# Gallus gallus EPN2 – ENTH domain-containing protein

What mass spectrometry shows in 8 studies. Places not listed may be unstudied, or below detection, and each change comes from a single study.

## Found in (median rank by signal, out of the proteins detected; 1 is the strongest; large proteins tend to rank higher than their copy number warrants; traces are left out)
- brain  rank 1200 of 6300 (1 study)
- embryonic fibroblasts  rank 1100 of 2300 (1 study)
- bursa of Fabricius (Gallus gallus with Reticuloendotheliosis virus)  rank 1900 of 5600 (1 study)
- chondrogenic micromass culture  rank 2000 of 5900 (1 study)
- liver  rank 2100 of 5300 (1 study)
- DT40 cells  rank 2500 of 6100 (1 study)
- midbrain  rank 2600 of 5800 (1 study)

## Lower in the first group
- chondrogenic micromass cultures from chicken embryonic limb bud chondroprogenitor cells | day 15 vs day 1 of chondrogenic culture | 2.2-fold (n=3)
- chondrogenic micromass cultures from chicken embryonic limb bud chondroprogenitor cells | day 6 vs day 1 of chondrogenic culture | 1.9-fold (n=3)

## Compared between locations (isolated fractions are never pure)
- Gallus gallus embryo cells | migrasomes (trypsin) vs cell body | 1.5-fold lower (n=2)